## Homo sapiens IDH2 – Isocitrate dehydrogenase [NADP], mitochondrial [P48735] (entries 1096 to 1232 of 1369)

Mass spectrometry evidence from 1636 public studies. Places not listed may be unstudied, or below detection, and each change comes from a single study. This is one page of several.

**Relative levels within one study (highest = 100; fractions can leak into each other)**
fractions of trophectoderm stem cells: nanovesicles 100, whole 42, extracellular vesicles 15
Jurkat cells 100, SK-N-AS cells 9, HEK293T cells 8, CAL-33 cells 6
adipocytes 100, stromal vascular fraction 56, white adipose tissue 49
RPE1 cells 100, HEK293T cells 37, HCT116 cells 25, U2OS cells 19
PLC/PRF/5 cells 100, Hep3B cells 99, Huh7 cells 96, HepG2 cells 87, down to HLE cells 14
MCF7 cells 100, Jurkat cells 58, NCI-H2030 cells 30, NCI-H1975 cells 21, down to SK-MEL-147 cells 2
H929 cells extracellular vesicles 100, MM.1S cells extracellular vesicles 46, U266 cells extracellular vesicles 3
PANC-1 cells 100, MIA PaCa-2 cells 73, AsPC-1 cells 59, SW1990 cells 53, down to HPAC cells 10
Jurkat cells 100, LNCaP cells 59, HepG2 cells 51, GAMG cells 36, down to K562 cells 3
PLC/PRF/5 cells 100, Hep3B cells 99, Huh7 cells 97, HepG2 cells 87, down to HLE cells 14
NCI-H1437 cells culture medium 100, NCI-H1975 cells culture medium 31, NCI-H23 cells culture medium 19
NBL-S cells 100, SH-SY5Y cells 94, NLF cells 44
astrocytes membranes 100, GIN8 cells membranes 60, GIN28 cells membranes 51, GIN31 cells membranes 42
PANC-1 cells 100, PANC-1 and stellate cell co-culture 90, pancreatic stellate cells 12
PANC-1 cells 100, PANC-1 and stellate cell co-culture 91, pancreatic stellate cells 44
KURAMOCHI cells 100, CaOV3 cells 86, OVSAHO cells 68, IGROV1 cells 48, down to JHOC-5 cells 10
bone marrow reticulocytes 100, reticulocytes 1, red blood cells 1
fractions of neural stem cells: cytosol 100, whole 92, nucleus 21
T47D cells mitochondria 100, MDA-MB-231 cells mitochondria 32, MCF-12F cells mitochondria 32
BT-549 cells 100, MDA-MB-231 cells 38, MCF10A cells 25
fractions of HEK293T cells: whole 100, REEP5-positive ER membrane vesicles 59, microsomes 47
fractions of MDA-MB-231 cells: motile vesicles 100, large extracellular vesicles 86, blebbisomes 31, small extracellular vesicles 11

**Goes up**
human A431 epidermoid carcinoma cells; gefitinib (48 h) vs untreated, both with control siRNA: 1.3x (n=3)
human ASC/TERT1 adipose-derived mesenchymal stem cells carrying a control shRNA vector; osteogenic induction for 14 days vs growth medium (day 0), control shRNA cells: 1.6x (n=3)
sorted CD14++CD16- classical blood monocytes of adults; ARDS vs healthy control: 1.6x (n=4)
human bone marrow-derived mesenchymal stromal cells expanded in culture; adipogenic differentiation (14 days) vs undifferentiated: 2x (n=5)
human bone marrow reticulocytes vs human circulating reticulocytes isolated from peripheral blood; bone marrow (immature) reticulocytes vs circulating reticulocytes: 84x (n=4)
surgically resected breast tissue from patients with triple-negative breast cancer; triple-negative breast tumor vs matched adjacent non-tumor tissue: 3.7x (n=9)
human BT-549 breast cancer cells vs human MCF-10A breast epithelial cells; BT-549 triple-negative breast cancer cells vs non-tumorigenic MCF-10A cells: 4.1x (n=9)
chronically stimulated human primary CD8+ T cells expanded in culture; TWS119 (7 µmol/L) vs DMSO: 1.6x (n=3)
human cerebral organoids derived from stem cells; day 25 vs day 0 of differentiation: 1.7x (n=4)
human cerebral organoids derived from stem cells; day 43 vs day 0 of differentiation: 1.9x (n=4)
human cerebral organoids derived from stem cells; day 70 vs day 0 of differentiation: 1.7x (n=4)
human cerebral organoids derived from stem cells; day 120 vs day 0 of differentiation: 1.5x (n=4)
10-week cortical organoids differentiated from human induced pluripotent stem cells vs human induced pluripotent stem cells (UCLiOO017-A-1 line); cortical organoids (IDMA medium) vs undifferentiated iPSCs: 9.3x (n=3)
10-week cortical organoids differentiated from human induced pluripotent stem cells vs human induced pluripotent stem cells (UCLiOO017-A-1 line); cortical organoids (BrainPhys medium) vs undifferentiated iPSCs: 10x (n=3)
cultured human cells (FamC set); Torin plus CK2 inhibitor vs Torin alone: 1.3x (n=4)
cultured human cells (FamB set); Torin vs DMSO: 1.4x (n=4)
human neocortex-derived neuroepithelial stem cell cultures; 30 days of differentiation vs undifferentiated stem cells: 5.2x (n=3)
human neocortex-derived neuroepithelial stem cell cultures; 60 days of differentiation vs undifferentiated stem cells: 7.2x (n=3)
human neocortex-derived neuroepithelial stem cell cultures; 90 days of differentiation vs undifferentiated stem cells: 7.2x (n=3)
human neocortex-derived neuroepithelial stem cell cultures; 120 days of differentiation vs undifferentiated stem cells: 6.2x (n=2)
adipocytes differentiated in culture from stromal vascular fraction cells of human subcutaneous adipose tissue; rosiglitazone vs solvent control: 3.1x (n=7)
embryoid bodies differentiated from human hi12 iPSCs vs human hi12 induced pluripotent stem cells; embryoid bodies vs iPSCs: 2.7x (n=3)
embryoid bodies differentiated from human H9 embryonic stem cells vs human H9 embryonic stem cells; embryoid body differentiation vs undifferentiated stem cells: 2.1x (n=3)
embryoid bodies differentiated from human HS980 embryonic stem cells vs human HS980 embryonic stem cells; embryoid body differentiation vs undifferentiated stem cells: 1.9x (n=3)
esophageal biopsies from humans; Barrett's esophagus vs normal esophagus: 5.8x (n=5)
human EW-1 Ewing sarcoma cells with doxycycline-inducible EWSR1-FLI1 shRNA; doxycycline-induced EWSR1-FLI1 knockdown vs untreated: 1.6x (n=3)
human EW-7 Ewing sarcoma cells with doxycycline-inducible EWSR1-FLI1 shRNA; doxycycline-induced EWSR1-FLI1 knockdown vs untreated: 1.6x (n=3)
human HCC827 lung adenocarcinoma cells; gefitinib-resistant HCC827/GR vs parental HCC827: 4.2x (n=3)
human HEK293 cells; MRPS27 knockout vs wild type: 2.8x (n=4)
human HEK293 cells; SDHA knockout vs control: 1.6x (n=3)
human HEK293T cells; chronic heat stress 39 °C for 4 days vs 37 °C, wild type: 1.6x (n=3)
human HEK293T cells; chronic heat stress 39 °C for 4 days vs 37 °C, Hsp90β knockout: 1.8x (n=3)
human hematopoietic stem cells cultured ex vivo; day 11 vs day 7 of culture: 3.5x (n=4)
human induced pluripotent stem cells undergoing hepatogenic differentiation; day 12 of hepatogenic differentiation vs day 0 undifferentiated: 2.9x (n=4)
human induced pluripotent stem cells undergoing hepatogenic differentiation; day 12 of HC3X differentiation vs day 0 undifferentiated: 5.4x (n=4)
human induced pluripotent stem cells undergoing hepatogenic differentiation; day 20 of HC3X differentiation vs day 0 undifferentiated: 5.4x (n=4)
human embryonic stem cell-derived skeletal muscle myotubes (GENEA016 line) differentiated in culture; testosterone, follistatin and myokine cocktail combined vs untreated: 1.5x (n=3)
human embryonic stem cell-derived skeletal muscle myotubes (GENEA016 line) differentiated in culture; follistatin vs untreated: 1.5x (n=3)
human HMC3 microglial cells; narciclasine (24 h) vs DMSO: 1.9x (n=3)
human HMC3 microglial cells; Torin2 (24 h) vs DMSO: 1.7x (n=3)
human HT-1080 cells; PSTK knockout vs wild type: 1.9x (n=5)
human imBMEP-A immortalized bone marrow erythroid progenitor cells; day 7 vs day 0 of differentiation: 2.1x (n=8)
induced hepatocytes differentiated from human iPSCs in culture vs human induced pluripotent stem cells; induced hepatocytes vs iPSCs, both control: 5.3x (n=5)
human hiPSC-derived Ngn2-induced neurons vs human hiPSCs; Ngn2-induced neurons (18 days) vs hiPSCs: 6.7x (n=2)
human iPSC-derived NGN2-induced glutamatergic neurons; differentiation time point 10 vs time point 1: 5.6x (n=2)
H9 human embryonic stem cells differentiating into induced neurons by NGN2 induction; day 1 vs day 0 of neuronal differentiation: 1.4x (n=2)
H9 human embryonic stem cells differentiating into induced neurons by NGN2 induction; day 2 vs day 0 of neuronal differentiation: 2.7x (n=2)
H9 human embryonic stem cells differentiating into induced neurons by NGN2 induction; day 4 vs day 0 of neuronal differentiation: 3.8x (n=2)
H9 human embryonic stem cells differentiating into induced neurons by NGN2 induction; day 6 vs day 0 of neuronal differentiation: 4.4x (n=2); this study has 5 more such comparisons
human iPSC-derived NGN2-induced glial-free excitatory neurons (igNeurons) differentiated from iPSCs; 9 days of differentiation vs undifferentiated iPSCs: 1.7x (n=3)
human iPSC-derived NGN2-induced glial-free excitatory neurons (igNeurons) differentiated from iPSCs; day 40 neurons vs undifferentiated iPSCs: 2.9x (n=3)
human iPSC-derived cells carrying doxycycline-inducible NGN2, cultured feeder-free; day 7 of neuronal induction vs undifferentiated iPSCs: 4.4x (n=3)
human iPSC-derived cells carrying doxycycline-inducible NGN2, cultured feeder-free; day 14 of neuronal induction vs undifferentiated iPSCs: 4.9x (n=3)
infrarenal abdominal aorta tissue from human adults; aneurysm tissue without thrombus vs control aorta: 4.2x (n=5)
human iPSC-derived cardiomyocytes; day 60 vs day 5 of maturation, wild type: 35x (n=3)
human iPSC-derived cardiomyocytes; day 60 vs day 5 of maturation, cTnC D65A mutant: 9.9x (n=3)
human iPSC-derived endothelial cells vs human induced pluripotent stem cells; iPSC-derived endothelial cells (day 21) vs undifferentiated iPSCs: 2.5x (n=3)
human induced pluripotent stem cells differentiated into keratinocytes in culture; day 17 of differentiation vs day 0: 6.4x (n=5)
human KOLF2.1J iPSCs differentiated into neurons in culture; day 3 of neuronal differentiation vs undifferentiated iPSCs: 3.9x (n=5)
human KOLF2.1J iPSCs differentiated into neurons in culture; day 7 of neuronal differentiation vs undifferentiated iPSCs: 5.3x (n=5)
human KOLF2.1J iPSCs differentiated into neurons in culture; day 10 of neuronal differentiation vs undifferentiated iPSCs: 5.5x (n=5)
human KOLF2.1J iPSCs differentiated into neurons in culture; day 14 of neuronal differentiation vs undifferentiated iPSCs: 5.3x (n=5); this study has 2 more such comparisons
human NGN3-inducible iPSC-derived neurons (NGN3m line) differentiated in culture; day 3 vs day 0 of doxycycline-induced NGN3 differentiation: 1.6x (n=3)
human NGN3-inducible iPSC-derived neurons (NGN3m line) differentiated in culture; day 5 vs day 0 of doxycycline-induced NGN3 differentiation: 3.4x (n=3)
human NGN3-inducible iPSC-derived neurons (NGN3m line) differentiated in culture; day 5 vs day 3 of doxycycline-induced NGN3 differentiation: 2.1x (n=3)
human Ff-I01 iPSCs differentiated into hepatocyte-like cells in 2D culture; day 11 of differentiation vs day 0 iPSCs: 1.4x (n=3)
human Ff-I01 iPSCs differentiated into hepatocyte-like cells in 2D culture; day 13 of differentiation vs day 0 iPSCs: 2.5x (n=3)
human Ff-I01 iPSCs differentiated into hepatocyte-like cells in 2D culture; day 17 of differentiation vs day 0 iPSCs: 5.9x (n=2)
human Ff-I01 iPSCs differentiated into hepatocyte-like cells in 2D culture; day 21 of differentiation vs day 0 iPSCs: 5x (n=3)
human jejunal enteroids derived from adult stem cells; basal-out suspension culture vs Matrigel culture, both in differentiation medium for 6 days: 1.8x (n=4)
human K562 cells with SNORD127 gene inactivated; PMA vs untreated, in SNORD127-inactivated cells: 2.8x (n=3)
human K562 cells with SNORD98 gene inactivated; PMA vs untreated, in SNORD98-inactivated cells: 2.2x (n=4)
human K562 cells with SNORD91A gene inactivated; PMA vs untreated, in SNORD91A-inactivated cells: 2.6x (n=4)
human K562 cells stably transduced with a lentiviral vector; LIN28A overexpression vs empty vector: 1.4x (n=3)
immortalized human KM155C25 skeletal muscle satellite cells; differentiation day 1 (24 h) vs proliferating myoblasts (day -1): 1.5x (n=3)
immortalized human KM155C25 skeletal muscle satellite cells; differentiation day 2 (48 h) vs proliferating myoblasts (day -1): 1.8x (n=3)
immortalized human KM155C25 skeletal muscle satellite cells; differentiation day 3 (72 h) vs proliferating myoblasts (day -1): 2.3x (n=3)
immortalized human KM155C25 skeletal muscle satellite cells; differentiation day 4 (96 h) vs proliferating myoblasts (day -1): 2.8x (n=3)
fresh-frozen tumour tissue from patients with liver or bile duct cancers; hepatocellular carcinoma vs intrahepatic cholangiocarcinoma on normal liver: 1.8x (n=6)
human LM3 hepatocellular carcinoma cells; MALAT1 knockdown vs negative control: 1.6x (n=3)
human LNCaP prostate cancer cells grown in 2D culture; apalutamide-resistant vs parental: 2.2x (n=3)
human LNCaP prostate cancer cells vs human RWPE-1 benign prostate epithelial cells; LNCaP prostate cancer cells vs benign RWPE-1 cells, both in MEM: 2.2x (n=3)
human LNCaP cells; compound T (48 h) vs DMSO: 1.6x (n=3)
human LUHMES cells differentiated towards neurons in culture; day 15 of differentiation vs day 0, wild type: 2.7x (n=3)
airway cells laser-microdissected from human lung tissue sections; fibrotic honeycomb airways vs non-fibrotic control airways: 1.6x (n=6)
human MCF7 breast cancer cells; tamoxifen-resistant (TAMR) vs parental, both serum-starved and unstimulated: 1.9x (n=3)
human MCF7 breast cancer cells; tamoxifen-resistant (TAMR) cells with 4-hydroxytamoxifen vs parental cells in normal medium: 1.5x (n=3)
human MDA-MB-231 breast cancer cells; CD44 siRNA knockdown vs control: 1.4x (n=3)
human MDA-MB-231 breast cancer cells; palbociclib (7 days) vs DMSO, in serum-containing medium: 1.3x (n=2)
human MDA-MB-231 breast cancer cells vs human MCF-10A breast epithelial cells; MDA-MB-231 triple-negative breast cancer cells vs non-tumorigenic MCF-10A cells: 1.5x (n=9)
human MO3.13 oligodendroglial cell line; PMA (96 h) vs untreated: 2x (n=3)
human MO3.13 oligodendroglial cell line; PMA vs untreated: 1.6x (n=3)
human iPSC-derived patterned motor neurons; differentiation time point 10 vs time point 1: 2.6x (n=2)
primary human myotubes differentiated in culture from skeletal muscle myoblasts in serum-free medium; day 10 vs day 1 of differentiation, without IGF1: 1.7x (n=4)
primary human myotubes differentiated in culture from skeletal muscle myoblasts in serum-free medium; day 10 vs day 1 of differentiation, with IGF1: 2.7x (n=4)
conditioned medium of immortalized Duchenne muscular dystrophy human myotubes; SETDB1 knockdown vs control siRNA, both with TGFb1: quantified only in siSETDB1 + TGFb (n=3)
neural progenitor cells differentiated from human induced pluripotent stem cells vs human induced pluripotent stem cells; neural progenitor cells vs pluripotent stem cells: 4.4x (n=6)
3D neural stem cell spheroids derived from human SBAD2 iPSCs by neural induction vs human SBAD2 induced pluripotent stem cells; day 21 neural stem cells vs day 0 iPSCs: 4.2x (n=5)
human PANC-1 pancreatic cancer cells; RMC-7977 (168 h) vs DMSO: 2.2x (n=3)
human PaTu-8902 pancreatic cancer cells; 500 nM brequinar (7 days) vs DMSO: 2.2x (n=3)
human PaTu-8902 pancreatic cancer cells; 5 uM brequinar (7 days) vs DMSO: 2.8x (n=3)
human PaTu-8988T pancreatic cancer cells; 5 uM brequinar (24 h) vs DMSO: 1.9x (n=3)
human RD embryonal rhabdomyosarcoma cells; STAU1 knockdown vs control: 2.9x (n=3)
human RD-ES Ewing sarcoma cells with doxycycline-inducible EWSR1-FLI1 shRNA; doxycycline-induced EWSR1-FLI1 knockdown vs untreated: 1.6x (n=3)
human ReNcell neural stem cells differentiated into neurons; day 3 vs day 0 of neuronal induction, 2D culture: 1.4x (n=2)
human ReNcell neural stem cells differentiated into neurons; day 8 vs day 0 of neuronal induction, 2D culture: 2.1x (n=2)
human ReNcell neural stem cells differentiated into neurons; day 18 vs day 0 of neuronal induction, 2D culture: 2.4x (n=2)
human ReNcell neural stem cells differentiated into neurons; day 3 vs day 0 of neuronal induction, 3D culture: 1.5x (n=2); this study has 2 more such comparisons
human RPE1 cells arrested in G1 with palbociclib; palbociclib 6 days vs 2 days: 1.5x (n=3)
human RPE1 cells arrested in G1 with palbociclib; palbociclib alone (enlarged) vs palbociclib plus Torin1 for 6 days: 1.7x (n=3)
human RPE1 cells arrested in G1 with palbociclib; enlarged cells vs contact-inhibited cells, both in palbociclib for 6 days: 1.5x (n=3)
vastus lateralis skeletal muscle of adult men; long-term endurance training vs untrained, in men: 1.3x (n=9)
vastus lateralis skeletal muscle of adult women; long-term endurance training vs untrained, in women: 1.3x (n=8)
human SK-MEL-2 melanoma cells; CDS2 knockout vs control sgRNA: 1.6x (n=4)
human pluripotent stem cells differentiating into cerebral organoids; 4 days vs 0 min of differentiation: 1.7x (n=4)